**sucD, Succinate--CoA ligase [ADP-forming] subunit alpha, Pseudomonas aeruginosa**

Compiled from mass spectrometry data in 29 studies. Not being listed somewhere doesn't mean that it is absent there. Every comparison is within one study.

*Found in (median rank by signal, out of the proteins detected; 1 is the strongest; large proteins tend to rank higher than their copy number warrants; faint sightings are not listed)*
• cultured cells	#34 of 2300 (20 studies, middle half 24 to 52)
• cultured cells (Pseudomonas aeruginosa with Pseudomonas phage phiKZ)	#45 of 3000 (2 studies, 37 to 53)
• intracellular in epithelial cells (Pseudomonas aeruginosa with Homo sapiens)	#67 of 4200 (1 study)
• cultured cells (Pseudomonas aeruginosa with Pseudomonas phage WCHPA-P1)	#79 of 3400 (1 study)
• cultured cells (Pseudomonas aeruginosa with Achromobacter xylosoxidans)	#61 of 840 (1 study)
• pellicle biofilm	#360 of 1800 (1 study)

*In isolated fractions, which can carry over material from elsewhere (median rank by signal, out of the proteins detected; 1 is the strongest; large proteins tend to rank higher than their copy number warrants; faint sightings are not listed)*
• cultured cells, cell surface	#25 of 930 (1 study)
• cultured cells, soluble fraction	#49 of 2200 (1 study)
• cultured cells, membranes	#97 of 3600 (1 study)
• cultured cells, culture medium	#47 of 490 (3 studies, 23 to 88)
• cultured cells, culture medium (Pseudomonas aeruginosa with Achromobacter xylosoxidans)	#59 of 300 (1 study)
• cultured cells, polyphosphate granule-enriched pellet	#100 of 720 (1 study)
• cultured cells, extracellular vesicles	#190 of 1500 (2 studies, 95 to 280)

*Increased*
• Pseudomonas aeruginosa UCBPP-PA14 cells in MOPS minimal medium; nutrient-replete growth vs 48 h nitrogen starvation: 2.3x (n=4)

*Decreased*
• Pseudomonas aeruginosa clinical isolate LESB58 grown in cation-adjusted Mueller-Hinton broth; carbenicillin (4 h) vs untreated 4 h control: 1.6x (n=4)